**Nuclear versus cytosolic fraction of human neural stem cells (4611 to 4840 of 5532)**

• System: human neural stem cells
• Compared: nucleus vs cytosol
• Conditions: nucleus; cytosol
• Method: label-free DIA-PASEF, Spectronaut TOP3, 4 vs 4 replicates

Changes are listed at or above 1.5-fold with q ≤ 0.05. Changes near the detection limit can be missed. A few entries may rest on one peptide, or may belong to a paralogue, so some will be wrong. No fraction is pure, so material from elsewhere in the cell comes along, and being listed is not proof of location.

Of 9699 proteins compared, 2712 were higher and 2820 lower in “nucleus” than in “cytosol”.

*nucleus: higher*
• CHID1 Chitinase domain-containing protein 1 — 1.8-fold, 4/4 agree
• TMEM258 Dolichyl-diphosphooligosaccharide--protein glycosyltransferase subunit TMEM258 — 1.8-fold, 4/4 agree
• GRK6 G protein-coupled receptor kinase 6 — 1.8-fold, 4/4 agree
• NOP9 Nucleolar protein 9 — 1.8-fold, 4/4 agree
• CWF19L1 CWF19-like protein 1 — 1.8-fold, 4/4 agree
• PCDHGC4 Protocadherin gamma-C4 — 1.8-fold, 4/4 agree
• ENKD1 Enkurin domain-containing protein 1 — 1.8-fold, 4/4 agree
• MMTAG2 Multiple myeloma tumor-associated protein 2 — 1.8-fold, 4/4 agree
• PPP1R26 Protein phosphatase 1 regulatory subunit 26 — 1.8-fold, 4/4 agree
• PATZ1 POZ-, AT hook-, and zinc finger-containing protein 1 — 1.8-fold, 4/4 agree
• PTPRJ Receptor-type tyrosine-protein phosphatase eta — 1.8-fold, 4/4 agree
• LPCAT4 Lysophospholipid acyltransferase LPCAT4 — 1.8-fold, 4/4 agree
• HMCES Abasic site processing protein HMCES — 1.8-fold, 4/4 agree
• EPB41L5 Band 4.1-like protein 5 — 1.8-fold, 4/4 agree
• PTGFRN Prostaglandin F2 receptor negative regulator — 1.8-fold, 4/4 agree
• TMPPE Transmembrane protein with metallophosphoesterase domain — 1.8-fold, 4/4 agree
• ZC3HC1 Zinc finger C3HC-type protein 1 — 1.8-fold, 4/4 agree
• LPGAT1 Acyl-CoA:lysophosphatidylglycerol acyltransferase 1 — 1.8-fold, 4/4 agree
• SELENOI Ethanolaminephosphotransferase 1 — 1.8-fold, 4/4 agree
• C6orf89 Bombesin receptor-activated protein C6orf89 — 1.8-fold, 4/4 agree
• TSPAN9 Tetraspanin-9 — 1.8-fold, 4/4 agree
• NET1 Neuroepithelial cell-transforming gene 1 protein — 1.8-fold, 4/4 agree
• TUB Tubby protein homolog — 1.8-fold, 4/4 agree
• NTRK3 NT-3 growth factor receptor — 1.8-fold, 4/4 agree
• LRFN1 Leucine-rich repeat and fibronectin type III domain-containing protein 1 — 1.8-fold, 4/4 agree
• MPDU1 Mannose-P-dolichol utilization defect 1 protein — 1.7-fold, 4/4 agree
• DDB1 DNA damage-binding protein 1 — 1.7-fold, 4/4 agree
• LSAMP Limbic system-associated membrane protein — 1.7-fold, 4/4 agree
• FLRT2 Leucine-rich repeat transmembrane protein FLRT2 — 1.7-fold, 4/4 agree
• FLOT1 Flotillin-1 — 1.7-fold, 4/4 agree
• SLC16A2 Monocarboxylate transporter 8 — 1.7-fold, 4/4 agree
• ZFY Zinc finger Y-chromosomal protein — 1.7-fold, 4/4 agree
• SLC22A17 Solute carrier family 22 member 17 — 1.7-fold, 4/4 agree
• SF3B1 Splicing factor 3B subunit 1 — 1.7-fold, 4/4 agree
• WRN Bifunctional 3'-5' exonuclease/ATP-dependent helicase WRN — 1.7-fold, 4/4 agree
• TMTC2 Protein O-mannosyl-transferase TMTC2 — 1.7-fold, 4/4 agree
• PDE9A High affinity cGMP-specific 3',5'-cyclic phosphodiesterase 9A — 1.7-fold, 4/4 agree
• ZNF385A Zinc finger protein 385A — 1.7-fold, 4/4 agree
• DHRS13 Dehydrogenase/reductase SDR family member 13 — 1.7-fold, 4/4 agree
• GPANK1 G patch domain and ankyrin repeat-containing protein 1 — 1.7-fold, 4/4 agree
• BAP1 Ubiquitin carboxyl-terminal hydrolase BAP1 — 1.7-fold, 4/4 agree
• MYOF Myoferlin — 1.7-fold, 4/4 agree
• ZNF620 Zinc finger protein 620 — 1.7-fold, 4/4 agree
• CRIPT Cysteine-rich PDZ-binding protein — 1.7-fold, 4/4 agree
• ZCRB1 Zinc finger CCHC-type and RNA-binding motif-containing protein 1 — 1.7-fold, 4/4 agree
• ITGB3BP Centromere protein R — 1.7-fold, 4/4 agree
• TGFBR3 Transforming growth factor beta receptor type 3 — 1.7-fold, 4/4 agree
• IGDCC4 Immunoglobulin superfamily DCC subclass member 4 — 1.7-fold, 4/4 agree
• ITPR1 Inositol 1,4,5-trisphosphate-gated calcium channel ITPR1 — 1.7-fold, 4/4 agree
• PCDHB5 Protocadherin beta-5 — 1.7-fold, 4/4 agree
• CTNNA1 Catenin alpha-1 — 1.7-fold, 4/4 agree
• ZCCHC7 Zinc finger CCHC domain-containing protein 7 — 1.7-fold, 4/4 agree
• FARP1 FERM, ARHGEF and pleckstrin domain-containing protein 1 — 1.7-fold, 4/4 agree
• PIGK GPI-anchor transamidase — 1.7-fold, 4/4 agree
• TRPM7 Transient receptor potential cation channel subfamily M member 7 — 1.7-fold, 4/4 agree
• TOP3A DNA topoisomerase 3-alpha — 1.7-fold, 4/4 agree
• POMT2 Protein O-mannosyl-transferase 2 — 1.7-fold, 4/4 agree
• FAM76A Protein FAM76A — 1.7-fold, 4/4 agree
• KNOP1 Lysine-rich nucleolar protein 1 — 1.7-fold, 4/4 agree
• RBL2 Retinoblastoma-like protein 2 — 1.7-fold, 3/3 agree
• PUM2 Pumilio homolog 2 — 1.7-fold, 4/4 agree
• FAM120B Constitutive coactivator of peroxisome proliferator-activated receptor gamma — 1.7-fold, 4/4 agree
• CHCHD7 Coiled-coil-helix-coiled-coil-helix domain-containing protein 7 — 1.7-fold, 4/4 agree
• PTDSS2 Phosphatidylserine synthase 2 — 1.7-fold, 4/4 agree
• HNRNPA1L2 Heterogeneous nuclear ribonucleoprotein A1-like 2 — 1.7-fold, 4/4 agree
• ZHX1 Zinc fingers and homeoboxes protein 1 — 1.7-fold, 4/4 agree
• UBE2G2 Ubiquitin-conjugating enzyme E2 G2 — 1.7-fold, 4/4 agree
• TMC7 Transmembrane channel-like protein 7 — 1.7-fold, 4/4 agree
• RNF130 E3 ubiquitin-protein ligase RNF130 — 1.7-fold, 4/4 agree
• TOE1 Target of EGR1 protein 1 — 1.7-fold, 4/4 agree
• PTP4A3 Protein tyrosine phosphatase type IVA 3 — 1.7-fold, 4/4 agree
• UBAC2 Ubiquitin-associated domain-containing protein 2 — 1.7-fold, 4/4 agree
• TCOF1 Treacle protein — 1.7-fold, 4/4 agree
• NCBP1 Nuclear cap-binding protein subunit 1 — 1.7-fold, 4/4 agree
• ZNF264 Zinc finger protein 264 — 1.7-fold, 4/4 agree
• GNA11 Guanine nucleotide-binding protein subunit alpha-11 — 1.7-fold, 4/4 agree
• INTS6L Integrator complex subunit 6-like — 1.7-fold, 4/4 agree
• HSD17B11 Estradiol 17-beta-dehydrogenase 11 — 1.7-fold, 4/4 agree
• UTP14C U3 small nucleolar RNA-associated protein 14 homolog C — 1.7-fold, 4/4 agree
• IGLON5 IgLON family member 5 — 1.7-fold, 4/4 agree
• PIGN GPI ethanolamine phosphate transferase 1 — 1.7-fold, 4/4 agree
• GPC6 Glypican-6 — 1.7-fold, 4/4 agree
• SLC7A3 Cationic amino acid transporter 3 — 1.7-fold, 4/4 agree
• SGPP1 Sphingosine-1-phosphate phosphatase 1 — 1.7-fold, 3/3 agree
• RNF145 RING finger protein 145 — 1.7-fold, 4/4 agree
• SEC63 Translocation protein SEC63 homolog — 1.7-fold, 4/4 agree
• LUC7L Putative RNA-binding protein Luc7-like 1 — 1.7-fold, 4/4 agree
• PON2 Serum paraoxonase/arylesterase 2 — 1.7-fold, 4/4 agree
• FEM1B Protein fem-1 homolog B — 1.7-fold, 4/4 agree
• ZSWIM3 Zinc finger SWIM domain-containing protein 3 — 1.7-fold, 4/4 agree
• SREBF2 Sterol regulatory element-binding protein 2 — 1.7-fold, 4/4 agree
• PCBP2 Poly(rC)-binding protein 2 — 1.7-fold, 4/4 agree
• GDPD1 Lysophospholipase D GDPD1 — 1.7-fold, 4/4 agree
• PROSER1 Proline and serine-rich protein 1 — 1.7-fold, 4/4 agree
• TRIOBP TRIO and F-actin-binding protein — 1.7-fold, 4/4 agree
• LMBR1 Limb region 1 protein homolog — 1.7-fold, 4/4 agree
• ZMYM6 Zinc finger MYM-type protein 6 — 1.7-fold, 4/4 agree
• TMEM50A Transmembrane protein 50A — 1.7-fold, 4/4 agree
• RIOX2 Ribosomal oxygenase 2 — 1.7-fold, 4/4 agree
• MICA MHC class I polypeptide-related sequence A — 1.7-fold, 4/4 agree
• CLGN Calmegin — 1.7-fold, 4/4 agree
• KHDC4 KH homology domain-containing protein 4 — 1.7-fold, 4/4 agree
• DDX24 ATP-dependent RNA helicase DDX24 — 1.7-fold, 4/4 agree
• SLC12A6 Solute carrier family 12 member 6 — 1.7-fold, 4/4 agree
• PLEKHG6 Pleckstrin homology domain-containing family G member 6 — 1.7-fold, 4/4 agree
• PAF1 RNA polymerase II-associated factor 1 homolog — 1.7-fold, 4/4 agree
• ST7 Suppressor of tumorigenicity 7 protein — 1.7-fold, 4/4 agree
• TRPT1 tRNA 2'-phosphotransferase 1 — 1.7-fold, 4/4 agree
• CCDC82 Coiled-coil domain-containing protein 82 — 1.7-fold, 4/4 agree
• FAM133B Protein FAM133B — 1.7-fold, 4/4 agree
• LMAN2L VIP36-like protein — 1.7-fold, 4/4 agree
• SELENON Selenoprotein N — 1.7-fold, 4/4 agree
• EBP 3-beta-hydroxysteroid-Delta(8),Delta(7)-isomerase — 1.7-fold, 4/4 agree
• CCDC174 Coiled-coil domain-containing protein 174 — 1.7-fold, 4/4 agree
• COL4A5 Collagen alpha-5(IV) chain — 1.7-fold, 3/3 agree

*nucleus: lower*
• TECPR2 Tectonin beta-propeller repeat-containing protein 2 — 1.8-fold, 4/4 agree
• EIF5A Eukaryotic translation initiation factor 5A-1 — 1.8-fold, 4/4 agree
• CHMP4B Charged multivesicular body protein 4b — 1.8-fold, 4/4 agree
• MIEF2 Mitochondrial dynamics protein MID49 — 1.8-fold, 4/4 agree
• HPS3 BLOC-2 complex member HPS3 — 1.8-fold, 4/4 agree
• ARFGAP1 ADP-ribosylation factor GTPase-activating protein 1 — 1.8-fold, 4/4 agree
• MTIF2 Translation initiation factor IF-2, mitochondrial — 1.8-fold, 4/4 agree
• MOCS1 Molybdenum cofactor biosynthesis protein 1 — 1.8-fold, 4/4 agree
• ZNHIT2 Zinc finger HIT domain-containing protein 2 — 1.8-fold, 4/4 agree
• RIPOR1 Rho family-interacting cell polarization regulator 1 — 1.8-fold, 4/4 agree
• GIGYF1 GRB10-interacting GYF protein 1 — 1.8-fold, 4/4 agree
• POLD3 DNA polymerase delta subunit 3 — 1.8-fold, 4/4 agree
• PIP4K2B Phosphatidylinositol 5-phosphate 4-kinase type-2 beta — 1.8-fold, 4/4 agree
• AIFM1 Apoptosis-inducing factor 1, mitochondrial — 1.8-fold, 4/4 agree
• SNX13 Sorting nexin-13 — 1.8-fold, 4/4 agree
• GCSH Glycine cleavage system H protein, mitochondrial — 1.8-fold, 4/4 agree
• BTBD2 BTB/POZ domain-containing protein 2 — 1.8-fold, 4/4 agree
• DPCD Protein DPCD — 1.8-fold, 4/4 agree
• COPS3 COP9 signalosome complex subunit 3 — 1.8-fold, 4/4 agree
• OXR1 Oxidation resistance protein 1 — 1.8-fold, 4/4 agree
• FGD4 FYVE, RhoGEF and PH domain-containing protein 4 — 1.8-fold, 4/4 agree
• P4HA2 Prolyl 4-hydroxylase subunit alpha-2 — 1.8-fold, 4/4 agree
• PDIA6 Protein disulfide-isomerase A6 — 1.8-fold, 4/4 agree
• RIC8B Chaperone Ric-8B — 1.8-fold, 4/4 agree
• DCAF6 DDB1- and CUL4-associated factor 6 — 1.8-fold, 2/2 agree
• DDX28 Probable ATP-dependent RNA helicase DDX28 — 1.8-fold, 4/4 agree
• DOK1 Docking protein 1 — 1.8-fold, 4/4 agree
• YTHDF2 YTH domain-containing family protein 2 — 1.8-fold, 4/4 agree
• AGAP3 Arf-GAP with GTPase, ANK repeat and PH domain-containing protein 3 — 1.8-fold, 4/4 agree
• TTC28 Tetratricopeptide repeat protein 28 — 1.8-fold, 4/4 agree
• YOD1 Ubiquitin thioesterase OTU1 — 1.8-fold, 4/4 agree
• PITHD1 PITH domain-containing protein 1 — 1.8-fold, 4/4 agree
• PDCL Phosducin-like protein — 1.8-fold, 4/4 agree
• RICTOR Rapamycin-insensitive companion of mTOR — 1.8-fold, 4/4 agree
• GPX4 Phospholipid hydroperoxide glutathione peroxidase GPX4 — 1.8-fold, 4/4 agree
• GEMIN2 Gem-associated protein 2 — 1.8-fold, 4/4 agree
• FADD FAS-associated death domain protein — 1.8-fold, 4/4 agree
• ABHD14B Putative protein-lysine deacylase ABHD14B — 1.8-fold, 4/4 agree
• ZFP14 Zinc finger protein 14 homolog — 1.8-fold, 4/4 agree
• INPP4A Inositol polyphosphate-4-phosphatase type I A — 1.8-fold, 4/4 agree
• HSCB Iron-sulfur cluster co-chaperone protein HscB — 1.8-fold, 3/3 agree
• AHNAK Neuroblast differentiation-associated protein AHNAK — 1.8-fold, 4/4 agree
• ATG13 Autophagy-related protein 13 — 1.8-fold, 4/4 agree
• CCT6B T-complex protein 1 subunit zeta-2 — 1.8-fold, 3/3 agree
• DIP2B Disco-interacting protein 2 homolog B — 1.8-fold, 4/4 agree
• TPM4 Tropomyosin alpha-4 chain — 1.8-fold, 4/4 agree
• MTHFR Methylenetetrahydrofolate reductase (NADPH) — 1.8-fold, 4/4 agree
• MAP2K7 Dual specificity mitogen-activated protein kinase kinase 7 — 1.8-fold, 4/4 agree
• STK24 Serine/threonine-protein kinase 24 — 1.8-fold, 4/4 agree
• NGLY1 Peptide-N(4)-(N-acetyl-beta-glucosaminyl)asparagine amidase — 1.8-fold, 4/4 agree
• ARPC1A Actin-related protein 2/3 complex subunit 1A — 1.8-fold, 4/4 agree
• EDEM3 ER degradation-enhancing alpha-mannosidase-like protein 3 — 1.8-fold, 4/4 agree
• MRPS18B Small ribosomal subunit protein mS40 — 1.8-fold, 4/4 agree
• TRIP6 Thyroid receptor-interacting protein 6 — 1.8-fold, 4/4 agree
• ELOC Elongin-C — 1.8-fold, 4/4 agree
• BCKDHB 2-oxoisovalerate dehydrogenase subunit beta, mitochondrial — 1.8-fold, 4/4 agree
• EXOC2 Exocyst complex component 2 — 1.8-fold, 4/4 agree
• DHX29 ATP-dependent RNA helicase DHX29 — 1.8-fold, 4/4 agree
• C14orf119 Uncharacterized protein C14orf119 — 1.8-fold, 2/2 agree
• TRDMT1 tRNA (cytosine(38)-C(5))-methyltransferase — 1.8-fold, 3/3 agree
• TSG101 Tumor susceptibility gene 101 protein — 1.8-fold, 4/4 agree
• ENAH Protein enabled homolog — 1.8-fold, 4/4 agree
• GORAB RAB6-interacting golgin — 1.8-fold, 4/4 agree
• DNMBP Dynamin-binding protein — 1.8-fold, 4/4 agree
• CFL1 Cofilin-1 — 1.8-fold, 4/4 agree
• EVI5L EVI5-like protein — 1.8-fold, 4/4 agree
• PDCD6IP Programmed cell death 6-interacting protein — 1.8-fold, 4/4 agree
• SNX17 Sorting nexin-17 — 1.8-fold, 4/4 agree
• RPSA Small ribosomal subunit protein uS2 — 1.8-fold, 4/4 agree
• PLEKHH1 Pleckstrin homology domain-containing family H member 1 — 1.8-fold, 3/3 agree
• ACP6 Lysophosphatidic acid phosphatase type 6 — 1.8-fold, 2/2 agree
• AUTS2 Autism susceptibility gene 2 protein — 1.8-fold, 4/4 agree
• COPS4 COP9 signalosome complex subunit 4 — 1.8-fold, 4/4 agree
• UBE2D2 Ubiquitin-conjugating enzyme E2 D2 — 1.8-fold, 4/4 agree
• SLC35E2B Solute carrier family 35 member E2B — 1.8-fold, 3/3 agree
• NAA50 N-alpha-acetyltransferase 50 — 1.8-fold, 4/4 agree
• FARSA Phenylalanine--tRNA ligase alpha subunit — 1.8-fold, 4/4 agree
• LANCL2 LanC-like protein 2 — 1.8-fold, 4/4 agree
• FANCI Fanconi anemia group I protein — 1.8-fold, 4/4 agree
• HMMR Hyaluronan mediated motility receptor — 1.8-fold, 4/4 agree
• ANP32B Acidic leucine-rich nuclear phosphoprotein 32 family member B — 1.8-fold, 4/4 agree
• PHACTR2 Phosphatase and actin regulator 2 — 1.8-fold, 4/4 agree
• MRPS18C Small ribosomal subunit protein bS18m — 1.8-fold, 4/4 agree
• RBFA Putative ribosome-binding factor A, mitochondrial — 1.8-fold, 3/3 agree
• BBS1 BBSome complex member BBS1 — 1.8-fold, 4/4 agree
• TIMM44 Mitochondrial import inner membrane translocase subunit TIM44 — 1.8-fold, 4/4 agree
• STK11 Serine/threonine-protein kinase STK11 — 1.8-fold, 3/3 agree
• Mgu Uroporphyrinogen-III synthase — 1.8-fold, 4/4 agree
• HDLBP Vigilin — 1.8-fold, 4/4 agree
• VWA5A von Willebrand factor A domain-containing protein 5A — 1.7-fold, 4/4 agree
• AGGF1 Angiogenic factor with G patch and FHA domains 1 — 1.7-fold, 4/4 agree
• NKIRAS2 NF-kappa-B inhibitor-interacting Ras-like protein 2 — 1.7-fold, 4/4 agree
• EEF1A2 Elongation factor 1-alpha 2 — 1.7-fold, 4/4 agree
• SEPHS2 Selenide, water dikinase 2 — 1.7-fold, 4/4 agree
• BCAP29 B-cell receptor-associated protein 29 — 1.7-fold, 4/4 agree
• PIK3R2 Phosphatidylinositol 3-kinase regulatory subunit beta — 1.7-fold, 4/4 agree
• NATD1 Protein NATD1 — 1.7-fold, 4/4 agree
• TBCEL Tubulin-specific chaperone cofactor E-like protein — 1.7-fold, 4/4 agree
• SZRD1 SUZ RNA-binding domain-containing — 1.7-fold, 4/4 agree
• TPRKB EKC/KEOPS complex subunit TPRKB — 1.7-fold, 4/4 agree
• RTN4IP1 NAD(P)H oxidoreductase RTN4IP1, mitochondrial — 1.7-fold, 4/4 agree
• PPP1R3F Protein phosphatase 1 regulatory subunit 3F — 1.7-fold, 4/4 agree
• NDUFA6 NADH dehydrogenase [ubiquinone] 1 alpha subcomplex subunit 6 — 1.7-fold, 4/4 agree
• TMF1 TATA element modulatory factor — 1.7-fold, 4/4 agree
• IRF2BP1 Interferon regulatory factor 2-binding protein 1 — 1.7-fold, 4/4 agree
• ARFGAP3 ADP-ribosylation factor GTPase-activating protein 3 — 1.7-fold, 4/4 agree
• VARS2 Valine--tRNA ligase, mitochondrial — 1.7-fold, 4/4 agree
• KLC2 Kinesin light chain 2 — 1.7-fold, 4/4 agree
• IST1 IST1 homolog — 1.7-fold, 4/4 agree
• GALNT7 N-acetylgalactosaminyltransferase 7 — 1.7-fold, 4/4 agree
• SUMF1 Formylglycine-generating enzyme — 1.7-fold, 3/3 agree
• PGGHG Protein-glucosylgalactosylhydroxylysine glucosidase — 1.7-fold, 3/3 agree
• NDUFB7 NADH dehydrogenase [ubiquinone] 1 beta subcomplex subunit 7 — 1.7-fold, 4/4 agree
• NBEA Neurobeachin — 1.7-fold, 4/4 agree
• GTF3A Transcription factor IIIA — 1.7-fold, 4/4 agree